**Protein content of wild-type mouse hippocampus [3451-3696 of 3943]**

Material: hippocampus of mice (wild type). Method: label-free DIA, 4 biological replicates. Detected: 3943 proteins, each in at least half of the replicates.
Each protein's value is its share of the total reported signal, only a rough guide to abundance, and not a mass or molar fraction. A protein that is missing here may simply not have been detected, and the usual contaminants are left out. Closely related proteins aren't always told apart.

3451. Naprt Nicotinate phosphoribosyltransferase [Q8CC86]	5.9 ppm
3452. Tm9sf2 Transmembrane 9 superfamily member 2 [P58021]	5.9 ppm
3453. Pi4kb Phosphatidylinositol 4-kinase beta [Q8BKC8]	5.8 ppm
3454. Rbbp5 Retinoblastoma-binding protein 5 [Q8BX09]	5.8 ppm
3455. Lgi3 Leucine-rich repeat LGI family member 3 [Q8K406]	5.8 ppm
3456. Noct Nocturnin [O35710]	5.8 ppm
3457. Kctd10 BTB/POZ domain-containing adapter for CUL3-mediated RhoA degradation protein 3 [Q922M3]	5.8 ppm
3458. Strada STE20-related kinase adapter protein alpha [Q3UUJ4]	5.8 ppm
3459. Rbm12 RNA-binding protein 12 [Q8R4X3]	5.8 ppm
3460. Ubp1 Upstream-binding protein 1 [Q811S7]	5.8 ppm
3461. Etnk1 Ethanolamine kinase 1 [Q9D4V0]	5.8 ppm
3462. Zmiz1 Zinc finger MIZ domain-containing protein 1 [Q6P1E1]	5.7 ppm
3463. Csrp2 Cysteine and glycine-rich protein 2 [P97314]	5.7 ppm
3464. Hbs1l HBS1-like protein [Q69ZS7]	5.7 ppm
3465. Mical1 [F-actin]-monooxygenase MICAL1 [Q8VDP3]	5.7 ppm
3466. Rpl15 Large ribosomal subunit protein eL15 [Q9CZM2]	5.7 ppm
3467. Psap Prosaposin [Q61207]	5.7 ppm
3468. Anapc1 Anaphase-promoting complex subunit 1 [P53995]	5.7 ppm
3469. Pgrmc2 Membrane-associated progesterone receptor component 2 [Q80UU9]	5.7 ppm
3470. Las1l Ribosomal biogenesis protein LAS1L [A2BE28]	5.7 ppm
3471. Ppp1r37 Protein phosphatase 1 regulatory subunit 37 [Q8BKR5]	5.7 ppm
3472. Uckl1 Uridine-cytidine kinase-like 1 [Q91YL3]	5.7 ppm
3473. Scg2 Secretogranin-2 [Q03517]	5.6 ppm
3474. Ergic1 Endoplasmic reticulum-Golgi intermediate compartment protein 1 [Q9DC16]	5.6 ppm
3475. Ctif CBP80/20-dependent translation initiation factor [Q6PEE2]	5.6 ppm
3476. Ctbs Di-N-acetylchitobiase [Q8R242]	5.6 ppm
3477. Ift74 Intraflagellar transport protein 74 homolog [Q8BKE9]	5.6 ppm
3478. Agrn Agrin [A2ASQ1]	5.5 ppm
3479. Pi4k2a Phosphatidylinositol 4-kinase type 2-alpha [Q2TBE6]	5.5 ppm
3480. Tmx1 Thioredoxin-related transmembrane protein 1 [Q8VBT0]	5.5 ppm
3481. Ubr3 E3 ubiquitin-protein ligase UBR3 [Q5U430]	5.5 ppm
3482. Snw1 SNW domain-containing protein 1 [Q9CSN1]	5.5 ppm
3483. Slc30a1 Proton-coupled zinc antiporter SLC30A1 [Q60738]	5.5 ppm
3484. Shisa7 Protein shisa-7 [Q8C3Q5]	5.5 ppm
3485. Cog6 Conserved oligomeric Golgi complex subunit 6 [Q8R3I3]	5.5 ppm
3486. Tmcc2 Transmembrane and coiled-coil domains protein 2 [Q80W04]	5.5 ppm
3487. Commd10 COMM domain-containing protein 10 [Q8JZY2]	5.5 ppm
3488. Ptprs Receptor-type tyrosine-protein phosphatase S [B0V2N1]	5.5 ppm
3489. Nabp2 SOSS complex subunit B1 [Q8R2Y9]	5.4 ppm
3490. Ltn1 E3 ubiquitin-protein ligase listerin [Q6A009]	5.4 ppm
3491. Hook1 Protein Hook homolog 1 [Q8BIL5]	5.4 ppm
3492. Prkag2 5'-AMP-activated protein kinase subunit gamma-2 [Q91WG5]	5.4 ppm
3493. Myh11 Myosin-11 [O08638]	5.4 ppm
3494. Dcaf6 DDB1- and CUL4-associated factor 6 [Q9DC22]	5.4 ppm
3495. Tmem35a Novel acetylcholine receptor chaperone [Q9D328]	5.3 ppm
3496. Upp1 Uridine phosphorylase 1 [P52624]	5.3 ppm
3497. Wdr41 WD repeat-containing protein 41 [Q3UDP0]	5.3 ppm
3498. Prcp Lysosomal Pro-X carboxypeptidase [Q7TMR0]	5.3 ppm
3499. Cdh11 Cadherin-11 [P55288]	5.3 ppm
3500. Plpp3 Phospholipid phosphatase 3 [Q99JY8]	5.3 ppm
3501. Sqstm1 Sequestosome-1 [Q64337]	5.3 ppm
3502. Dnajc3 DnaJ homolog subfamily C member 3 [Q91YW3]	5.3 ppm
3503. Rab30 Ras-related protein Rab-30 [Q923S9]	5.3 ppm
3504. Pik3ca Phosphatidylinositol 4,5-bisphosphate 3-kinase catalytic subunit alpha isoform [P42337]	5.2 ppm
3505. Nlgn1 Neuroligin-1 [Q99K10]	5.2 ppm
3506. Sst Somatostatin [P60041]	5.2 ppm
3507. Fam98a Protein FAM98A [Q3TJZ6]	5.2 ppm
3508. Bicd2 Protein bicaudal D homolog 2 [Q921C5]	5.2 ppm
3509. Smg8 Nonsense-mediated mRNA decay factor SMG8 [Q8VE18]	5.2 ppm
3510. Sez6l2 Seizure 6-like protein 2 [Q4V9Z5]	5.2 ppm
3511. Ntmt1 N-terminal Xaa-Pro-Lys N-methyltransferase 1 [Q8R2U4]	5.2 ppm
3512. Ttc1 Tetratricopeptide repeat protein 1 [Q91Z38]	5.2 ppm
3513. Phka1 Phosphorylase b kinase regulatory subunit alpha, skeletal muscle isoform [P18826]	5.2 ppm
3514. Eif1b Eukaryotic translation initiation factor 1b [Q9CXU9]	5.2 ppm
3515. Ttc3 E3 ubiquitin-protein ligase TTC3 [O88196]	5.2 ppm
3516. Smg9 Nonsense-mediated mRNA decay factor SMG9 [Q9DB90]	5.1 ppm
3517. Rbm17 Splicing factor 45 [Q8JZX4]	5.1 ppm
3518. Selenot Thioredoxin reductase-like selenoprotein T [P62342]	5.1 ppm
3519. Copz1 Coatomer subunit zeta-1 [P61924]	5.1 ppm
3520. Msh2 DNA mismatch repair protein Msh2 [P43247]	5.1 ppm
3521. Cherp Calcium homeostasis endoplasmic reticulum protein [Q8CGZ0]	5.1 ppm
3522. Neo1 Neogenin [P97798]	5.1 ppm
3523. Nup58 Nucleoporin p58/p45 [Q8R332]	5.1 ppm
3524. Crhbp Corticotropin-releasing factor-binding protein [Q60571]	5.1 ppm
3525. Zfr Zinc finger RNA-binding protein [O88532]	5.1 ppm
3526. Commd1 COMM domain-containing protein 1 [Q8K4M5]	5.1 ppm
3527. Luc7l Putative RNA-binding protein Luc7-like 1 [Q9CYI4]	5.1 ppm
3528. Hykk Hydroxylysine kinase [Q5U5V2]	5.1 ppm
3529. Ccdc177 Coiled-coil domain-containing protein 177 [Q3UHB8]	5.1 ppm
3530. Zeb2 Zinc finger E-box-binding homeobox 2 [Q9R0G7]	5.1 ppm
3531. Snupn Snurportin-1 [Q80W37]	5.1 ppm
3532. Tbc1d17 TBC1 domain family member 17 [Q8BYH7]	5.1 ppm
3533. Vps26c Vacuolar protein sorting-associated protein 26C [O35075]	5 ppm
3534. Nfia Nuclear factor 1 A-type [Q02780]	5 ppm
3535. Scrn2 Secernin-2 [Q8VCA8]	5 ppm
3536. Map4k5 Mitogen-activated protein kinase kinase kinase kinase 5 [Q8BPM2]	5 ppm
3537. Tgfbrap1 Transforming growth factor-beta receptor-associated protein 1 [Q3UR70]	5 ppm
3538. Mtarc2 Mitochondrial amidoxime reducing component 2 [Q922Q1]	5 ppm
3539. Pja1 E3 ubiquitin-protein ligase Praja-1 [O55176]	5 ppm
3540. Raf1 RAF proto-oncogene serine/threonine-protein kinase [Q99N57]	5 ppm
3541. Tubgcp2 Gamma-tubulin complex component 2 [Q921G8]	5 ppm
3542. Cpeb3 Cytoplasmic polyadenylation element-binding protein 3 [Q7TN99]	5 ppm
3543. Phactr3 Phosphatase and actin regulator 3 [Q8BYK5]	4.9 ppm
3544. Rragb Ras-related GTP-binding protein B [Q6NTA4]	4.9 ppm
3545. Bckdk Branched-chain alpha-ketoacid dehydrogenase kinase [O55028]	4.9 ppm
3546. Snx18 Sorting nexin-18 [Q91ZR2]	4.9 ppm
3547. Elmod1 ELMO domain-containing protein 1 [Q3V1U8]	4.9 ppm
3548. Kti12 Protein KTI12 homolog [Q9D1R2]	4.9 ppm
3549. Fcho2 F-BAR domain only protein 2 [Q3UQN2]	4.8 ppm
3550. Fbxo6 F-box only protein 6 [Q9QZN4]	4.8 ppm
3551. Rnf40 E3 ubiquitin-protein ligase BRE1B [Q3U319]	4.8 ppm
3552. Mpped2 Metallophosphoesterase MPPED2 [Q9CZJ0]	4.8 ppm
3553. Camkmt Calmodulin-lysine N-methyltransferase [Q3U2J5]	4.8 ppm
3554. Dync2i2 Cytoplasmic dynein 2 intermediate chain 2 [Q5U4F6]	4.8 ppm
3555. Ppp1r1a Protein phosphatase 1 regulatory subunit 1A [Q9ERT9]	4.8 ppm
3556. Zc3hc1 Zinc finger C3HC-type protein 1 [Q80YV2]	4.8 ppm
3557. Mvb12b Multivesicular body subunit 12B [Q6KAU4]	4.8 ppm
3558. Itch E3 ubiquitin-protein ligase Itchy [Q8C863]	4.8 ppm
3559. Pcyox1l Prenylcysteine oxidase 1-like [Q8C7K6]	4.7 ppm
3560. Ubap2 Ubiquitin-associated protein 2 [Q91VX2]	4.7 ppm
3561. Gbp9 Guanylate-binding protein 9 [Q8BTS3]	4.7 ppm
3562. Ccnh Cyclin-H [Q61458]	4.7 ppm
3563. Ipo11 Importin-11 [Q8K2V6]	4.7 ppm
3564. Cth Cystathionine gamma-lyase [Q8VCN5]	4.7 ppm
3565. Mtch2 Mitochondrial carrier homolog 2 [Q791V5]	4.7 ppm
3566. Adhfe1 Hydroxyacid-oxoacid transhydrogenase, mitochondrial [Q8R0N6]	4.7 ppm
3567. Stim2 Stromal interaction molecule 2 [P83093]	4.7 ppm
3568. Ndufa12 NADH dehydrogenase [ubiquinone] 1 alpha subcomplex subunit 12 [Q7TMF3]	4.7 ppm
3569. Mcf2l Guanine nucleotide exchange factor DBS [Q64096]	4.7 ppm
3570. Dnmt1 DNA (cytosine-5)-methyltransferase 1 [P13864]	4.6 ppm
3571. Atp6ap2 Renin receptor [Q9CYN9]	4.6 ppm
3572. Ube3b Ubiquitin-protein ligase E3B [Q9ES34]	4.6 ppm
3573. Rock1 Rho-associated protein kinase 1 [P70335]	4.6 ppm
3574. Gprasp2 G-protein coupled receptor-associated sorting protein 2 [Q8BUY8]	4.6 ppm
3575. Fam120b Constitutive coactivator of peroxisome proliferator-activated receptor gamma [Q6RI63]	4.6 ppm
3576. Mblac2 Acyl-coenzyme A thioesterase MBLAC2 [Q8BL86]	4.6 ppm
3577. Itfg2 KICSTOR complex protein ITFG2 [Q91WI7]	4.6 ppm
3578. Trappc14 Trafficking protein particle complex subunit 14 [Q3UTZ3]	4.6 ppm
3579. Mb21d2 Nucleotidyltransferase MB21D2 [Q8C525]	4.6 ppm
3580. Fcsk L-fucose kinase [Q7TMC8]	4.6 ppm
3581. Cpt1c Palmitoyl thioesterase CPT1C [Q8BGD5]	4.5 ppm
3582. Prpf31 U4/U6 small nuclear ribonucleoprotein Prp31 [Q8CCF0]	4.5 ppm
3583. Bola1 BolA-like protein 1 [Q9D8S9]	4.5 ppm
3584. Mrps23 Small ribosomal subunit protein mS23 [Q8VE22]	4.5 ppm
3585. Mrps5 Small ribosomal subunit protein uS5m [Q99N87]	4.5 ppm
3586. Spcs2 Signal peptidase complex subunit 2 [Q9CYN2]	4.5 ppm
3587. Sap30bp SAP30-binding protein [Q02614]	4.5 ppm
3588. Zng1 Zinc-regulated GTPase metalloprotein activator 1 [Q8VEH6]	4.4 ppm
3589. Gtf2f1 General transcription factor IIF subunit 1 [Q3THK3]	4.4 ppm
3590. Polr2e DNA-directed RNA polymerases I, II, and III subunit RPABC1 [Q80UW8]	4.4 ppm
3591. Cnot4 CCR4-NOT transcription complex subunit 4 [Q8BT14]	4.4 ppm
3592. Katnal1 Katanin p60 ATPase-containing subunit A-like 1 [Q8K0T4]	4.4 ppm
3593. Gpt2 Alanine aminotransferase 2 [Q8BGT5]	4.4 ppm
3594. Numa1 Nuclear mitotic apparatus protein 1 [E9Q7G0]	4.4 ppm
3595. Tpmt Thiopurine S-methyltransferase [O55060]	4.4 ppm
3596. Igha Immunoglobulin heavy constant alpha [A0A0A6YXW6]	4.4 ppm
3597. Kif3c Kinesin-like protein KIF3C [O35066]	4.4 ppm
3598. Mettl3 N(6)-adenosine-methyltransferase catalytic subunit METTL3 [Q8C3P7]	4.4 ppm
3599. Efnb3 Ephrin-B3 [O35393]	4.3 ppm
3600. Brk1 Protein BRICK1 [Q91VR8]	4.3 ppm
3601. Qtrt1 Queuine tRNA-ribosyltransferase catalytic subunit 1 [Q9JMA2]	4.3 ppm
3602. Arl5a ADP-ribosylation factor-like protein 5A [Q80ZU0]	4.3 ppm
3603. Ttyh1 Protein tweety homolog 1 [Q9D3A9]	4.3 ppm
3604. Slc44a2 Choline transporter-like protein 2 [Q8BY89]	4.3 ppm
3605. Cog4 Conserved oligomeric Golgi complex subunit 4 [Q8R1U1]	4.2 ppm
3606. Jup Junction plakoglobin [Q02257]	4.2 ppm
3607. Rbm10 RNA-binding protein 10 [Q99KG3]	4.2 ppm
3608. Dop1a Protein DOP1A [Q8BL99]	4.2 ppm
3609. Anxa1 Annexin A1 [P10107]	4.1 ppm
3610. Dnajc13 DnaJ heat shock protein family (Hsp40) member C13 [D4AFX7]	4.1 ppm
3611. Serpinb8 Serpin B8 [O08800]	4.1 ppm
3612. Dcun1d4 DCN1-like protein 4 [Q8CCA0]	4.1 ppm
3613. Fbxo41 F-box only protein 41 [Q6NS60]	4.1 ppm
3614. Prkra Interferon-inducible double-stranded RNA-dependent protein kinase activator A [Q9WTX2]	4.1 ppm
3615. Dr1 Protein Dr1 [Q91WV0]	4.1 ppm
3616. Xpnpep3 Xaa-Pro aminopeptidase 3 [B7ZMP1]	4 ppm
3617. Rpn2 Dolichyl-diphosphooligosaccharide--protein glycosyltransferase subunit 2 [Q9DBG6]	4 ppm
3618. Arhgef17 Rho guanine nucleotide exchange factor 17 [Q80U35]	4 ppm
3619. Tacc2 Transforming acidic coiled-coil-containing protein 2 [Q9JJG0]	4 ppm
3620. Rnps1 RNA-binding protein with serine-rich domain 1 [Q99M28]	4 ppm
3621. Cad Multifunctional protein CAD [B2RQC6]	4 ppm
3622. Ighv1-22 Immunoglobulin heavy variable 1-22 [A0A075B5U7]	4 ppm
3623. Slc38a3 Sodium-coupled neutral amino acid transporter 3 [Q9DCP2]	4 ppm
3624. Epg5 Ectopic P granules protein 5 homolog [Q80TA9]	3.9 ppm
3625. Etfdh Electron transfer flavoprotein-ubiquinone oxidoreductase, mitochondrial [Q921G7]	3.9 ppm
3626. Ogfod1 Prolyl 3-hydroxylase OGFOD1 [Q3U0K8]	3.9 ppm
3627. Plekha1 Pleckstrin homology domain-containing family A member 1 [Q8BUL6]	3.9 ppm
3628. Fhip2a FHF complex subunit HOOK interacting protein 2A [Q8CDM8]	3.9 ppm
3629. Kbtbd2 Kelch repeat and BTB domain-containing protein 2 [G3X9X1]	3.9 ppm
3630. Znfx1 NFX1-type zinc finger-containing protein 1 [Q8R151]	3.9 ppm
3631. Dph1 2-(3-amino-3-carboxypropyl)histidine synthase subunit 1 [Q5NCQ5]	3.9 ppm
3632. Senp3 Sentrin-specific protease 3 [Q9EP97]	3.9 ppm
3633. Kcnd2 A-type voltage-gated potassium channel KCND2 [Q9Z0V2]	3.8 ppm
3634. Phb2 Prohibitin-2 [O35129]	3.8 ppm
3635. Prkaa2 5'-AMP-activated protein kinase catalytic subunit alpha-2 [Q8BRK8]	3.8 ppm
3636. Mkrn2 E3 ubiquitin-protein ligase makorin-2 [Q9ERV1]	3.8 ppm
3637. Tpm2 Tropomyosin beta chain [P58774]	3.8 ppm
3638. Prpf40b Pre-mRNA-processing factor 40 homolog B [Q80W14]	3.8 ppm
3639. Slmap Sarcolemmal membrane-associated protein [Q3URD3]	3.8 ppm
3640. Mef2d Myocyte-specific enhancer factor 2D [Q63943]	3.8 ppm
3641. Hcls1 Hematopoietic lineage cell-specific protein [P49710]	3.8 ppm
3642. Ctu1 Cytoplasmic tRNA 2-thiolation protein 1 [Q99J10]	3.8 ppm
3643. Prpf38b Pre-mRNA-splicing factor 38B [Q80SY5]	3.8 ppm
3644. Kif13b Kinesin family member 13B [A0A286YCV9]	3.8 ppm
3645. Rigi Antiviral innate immune response receptor RIG-I [Q6Q899]	3.8 ppm
3646. Minpp1 Multiple inositol polyphosphate phosphatase 1 [Q9Z2L6]	3.7 ppm
3647. Nfib Nuclear factor 1 B-type [P97863]	3.7 ppm
3648. Tjp2 Tight junction protein 2 [Q9Z0U1]	3.7 ppm
3649. Arhgef26 Rho guanine nucleotide exchange factor 26 [D3YYY8]	3.7 ppm
3650. Prrt3 Proline-rich transmembrane protein 3 [Q6PE13]	3.7 ppm
3651. Egln1 Egl nine homolog 1 [Q91YE3]	3.7 ppm
3652. Manba Beta-mannosidase [Q8K2I4]	3.7 ppm
3653. Cbln1 Cerebellin-1 [Q9R171]	3.7 ppm
3654. Rnf31 E3 ubiquitin-protein ligase RNF31 [Q924T7]	3.7 ppm
3655. Lmnb1 Lamin-B1 [P14733]	3.6 ppm
3656. Tbc1d10a TBC1 domain family member 10A [P58802]	3.6 ppm
3657. Skic2 Superkiller complex protein 2 [Q6NZR5]	3.6 ppm
3658. Nubpl Iron-sulfur cluster transfer protein NUBPL [Q9CWD8]	3.6 ppm
3659. Crtac1 Cartilage acidic protein 1 [Q8R555]	3.6 ppm
3660. Zhx1 Zinc fingers and homeoboxes protein 1 [P70121]	3.6 ppm
3661. Inpp5a Inositol polyphosphate-5-phosphatase A [Q7TNC9]	3.6 ppm
3662. Tdrp Testis development-related protein [Q8C5P7]	3.6 ppm
3663. Vps8 Vacuolar protein sorting-associated protein 8 homolog [Q0P5W1]	3.5 ppm
3664. Cep41 Centrosomal protein of 41 kDa [Q99NF3]	3.5 ppm
3665. Tdrd7 Tudor domain-containing protein 7 [Q8K1H1]	3.5 ppm
3666. Gab1 GRB2-associated-binding protein 1 [Q9QYY0]	3.5 ppm
3667. Rps6kb1 Ribosomal protein S6 kinase beta-1 [Q8BSK8]	3.4 ppm
3668. Rab9a Ras-related protein Rab-9A [Q9R0M6]	3.4 ppm
3669. Cd2ap CD2-associated protein [Q9JLQ0]	3.4 ppm
3670. Tmcc1 Transmembrane and coiled-coil domains protein 1 [Q69ZZ6]	3.4 ppm
3671. Thra Thyroid hormone receptor alpha [P63058]	3.4 ppm
3672. Ppp1r3d Protein phosphatase 1 regulatory subunit [A2AJW4]	3.4 ppm
3673. Apoh Beta-2-glycoprotein 1 [Q01339]	3.4 ppm
3674. Slc9a7 Sodium/hydrogen exchanger 7 [Q8BLV3]	3.4 ppm
3675. Trir Telomerase RNA component interacting RNase [Q9D735]	3.4 ppm
3676. Nadk NAD kinase [P58058]	3.4 ppm
3677. Stat1 Signal transducer and activator of transcription 1 [P42225]	3.4 ppm
3678. Dusp19 Dual specificity protein phosphatase 19 [Q8K4T5]	3.4 ppm
3679. Slc12a6 Solute carrier family 12 member 6 [Q924N4]	3.3 ppm
3680. Unc119 Protein unc-119 homolog A [Q9Z2R6]	3.3 ppm
3681. Ostf1 Osteoclast-stimulating factor 1 [Q62422]	3.3 ppm
3682. Rnf113a2 Ring finger protein 113A2 [Q14B01]	3.3 ppm
3683. Coq8a Atypical kinase COQ8A, mitochondrial [Q60936]	3.3 ppm
3684. Mdp1 Magnesium-dependent phosphatase 1 [Q9D967]	3.3 ppm
3685. Brd3 Bromodomain-containing protein 3 [Q8K2F0]	3.3 ppm
3686. Necap2 Adaptin ear-binding coat-associated protein 2 [Q9D1J1]	3.3 ppm
3687. Mapda N6-Methyl-AMP deaminase [Q80SY6]	3.3 ppm
3688. Ybx1 Y-box-binding protein 1 [P62960]	3.3 ppm
3689. Maged2 Melanoma-associated antigen D1 [Q9ER67]	3.3 ppm
3690. Foxk1 Forkhead box protein K1 [P42128]	3.2 ppm
3691. Dcun1d5 DCN1-like protein 5 [Q9CXV9]	3.2 ppm
3692. Rufy2 RUN and FYVE domain-containing protein 2 [Q8R4C2]	3.2 ppm
3693. Tp53rkb EKC/KEOPS complex subunit Tp53rkb [Q99PW4]	3.2 ppm
3694. Usp39 Ubiquitin carboxyl-terminal hydrolase 39 [Q3TIX9]	3.2 ppm
3695. Wdr54 WD repeat-containing protein 54 [Q9R0D8]	3.2 ppm
3696. Maf1 Repressor of RNA polymerase III transcription MAF1 homolog [Q9D0U6]	3.2 ppm